Linolenic acid

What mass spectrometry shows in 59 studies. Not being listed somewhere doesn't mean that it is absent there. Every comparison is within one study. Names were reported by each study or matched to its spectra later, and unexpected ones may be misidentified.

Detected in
  blood plasma (Homo sapiens) — 9 studies
  blood serum (Homo sapiens) — 7 studies
  liver (Mus musculus) — 6 studies
  blood serum (Mus musculus) — 5 studies
  heart (Mus musculus) — 4 studies
  leaf (Arabidopsis thaliana) — 2 studies
  whole body (Drosophila melanogaster) — 2 studies
  breast milk (Homo sapiens) — 2 studies
  liver (Homo sapiens) — 2 studies
  feces (Mus musculus) — 2 studies
  cecal contents (Mus musculus with Clostridium sporogenes) — 2 studies
  feces (Mus musculus with Clostridium sporogenes) — 2 studies
  basal ganglia (Mus musculus) — 2 studies
  cerebellum (Mus musculus) — 2 studies
  cerebral cortex (Mus musculus) — 2 studies
  hippocampus (Mus musculus) — 2 studies
  hypothalamus (Mus musculus) — 2 studies
  medulla (Mus musculus) — 2 studies
  midbrain (Mus musculus) — 2 studies
  olfactory bulb (Mus musculus) — 2 studies
  pons (Mus musculus) — 2 studies
  thalamus (Mus musculus) — 2 studies
  blood plasma (Rattus norvegicus) — 2 studies
  bulb (Allium sativum) — 1 study
  shoot (Arabidopsis thaliana) — 1 study
  seedling shoots (Arabidopsis thaliana) — 1 study
  inflorescence (Arabidopsis thaliana) — 1 study
  root (Arabidopsis thaliana) — 1 study
  leaf (Brassica nigra) — 1 study
  cultured cells (Chlamydomonas reinhardtii) — 1 study
  head (Drosophila melanogaster) — 1 study
  whole body (Drosophila pseudoobscura) — 1 study
  whole body (Drosophila sechellia) — 1 study
  whole body (Drosophila simulans) — 1 study
  feces (Felis catus) — 1 study
  fruit (Fragaria x ananassa) — 1 study
  skeletal muscle (Homo sapiens) — 1 study
  jejunum lumen (Homo sapiens) — 1 study
  feces (Homo sapiens) — 1 study
  intestinal lumen (Homo sapiens) — 1 study
  stool (Homo sapiens) — 1 study
  blood (Homo sapiens) — 1 study
  red blood cells (Homo sapiens) — 1 study
  red blood cells (Homo sapiens with Babesia divergens) — 1 study
  clear cell renal cell carcinoma (Homo sapiens) — 1 study
  kidney (Homo sapiens) — 1 study
  leaf (Lactuca sativa) — 1 study
  juvenile whole animal (Metacarcinus magister) — 1 study
  whole animal (Metacarcinus magister) — 1 study
  blood plasma (Mus musculus) — 1 study
  kidney (Mus musculus) — 1 study
  lung (Mus musculus) — 1 study
  skeletal muscle (Mus musculus) — 1 study
  gastrocnemius muscle (Mus musculus) — 1 study
  spinal cord (Mus musculus) — 1 study
  urine (Mus musculus) — 1 study
  cecal contents (Mus musculus with Bacteroides thetaiotaomicron with Clostridium sporogenes with Escherichia coli) — 1 study
  cecal contents (Mus musculus with Bacteroides thetaiotaomicron with Clostridium sporogenes with Escherichia coli with Clostridioides difficile) — 1 study
  cecal contents (Mus musculus) — 1 study
  cecal contents (Mus musculus with Bacteroides thetaiotaomicron with Collinsella aerofaciens with Eubacterium rectale with Parabacteroides distasonis with Edwardsiella tarda) — 1 study
  cecal contents (Mus musculus with Bacteroides thetaiotaomicron with Collinsella aerofaciens with Eubacterium rectale with Parabacteroides distasonis with Edwardsiella tarda with Clostridium sporogenes) — 1 study
  cecal contents (Mus musculus with Bacteroides thetaiotaomicron) — 1 study
  cecal contents (Mus musculus with Citrobacter portucalensis) — 1 study
  feces (Mus musculus with Bacteroides thetaiotaomicron with Collinsella aerofaciens with Eubacterium rectale with Parabacteroides distasonis with Edwardsiella tarda) — 1 study
  feces (Mus musculus with Bacteroides thetaiotaomicron with Collinsella aerofaciens with Eubacterium rectale with Parabacteroides distasonis with Edwardsiella tarda with Clostridium sporogenes) — 1 study
  feces (Mus musculus with Bacteroides thetaiotaomicron) — 1 study
  feces (Mus musculus with Anaerostipes sp.) — 1 study
  feces (Mus musculus with Citrobacter portucalensis) — 1 study
  blood serum (Mus musculus with Bacteroides thetaiotaomicron with Collinsella aerofaciens with Eubacterium rectale with Parabacteroides distasonis with Edwardsiella tarda) — 1 study
  blood serum (Mus musculus with Bacteroides thetaiotaomicron with Collinsella aerofaciens with Eubacterium rectale with Parabacteroides distasonis with Edwardsiella tarda with Clostridium sporogenes) — 1 study
  blood serum (Mus musculus with Bacteroides thetaiotaomicron) — 1 study
  blood serum (Mus musculus with Clostridium sporogenes) — 1 study
  blood serum (Mus musculus with Citrobacter portucalensis) — 1 study
  urine (Mus musculus with Bacteroides thetaiotaomicron) — 1 study
  urine (Mus musculus with Clostridium sporogenes) — 1 study
  tumor-infiltrating neutrophils (Mus musculus) — 1 study
  leaf (Ocimum basilicum) — 1 study
  whole plant (Oryza sativa) — 1 study
  fruit (Solanum lycopersicum) — 1 study
  tadpole (Xenopus tropicalis) — 1 study
  tail (Xenopus tropicalis) — 1 study

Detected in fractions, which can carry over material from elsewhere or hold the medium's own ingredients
  erythrocyte culture medium, culture medium (Homo sapiens) — 1 study
  erythrocyte culture medium, culture medium (Homo sapiens with Babesia divergens) — 1 study
  spinal cord, myelin (Mus musculus) — 1 study

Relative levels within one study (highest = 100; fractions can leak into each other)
  Mus musculus: cerebral cortex 100, hippocampus 97, basal ganglia 93, olfactory bulb 89, down to pons 11

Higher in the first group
  feces of adult male Swiss Webster mice; Clostridium sporogenes mono-colonization vs germ-free: 1.7-fold (n=4)
  whole adult Drosophila melanogaster flies; males vs females, both 5 days old: 3.9-fold (n=3)
  whole adult Drosophila sechellia flies; males vs females, both 5 days old: 5-fold (n=3)

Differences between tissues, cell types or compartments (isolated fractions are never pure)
  brain regions of 92-week-old wild-type C57BL/6N mice; cerebellum vs cerebral cortex: 2.1-fold lower (n=16)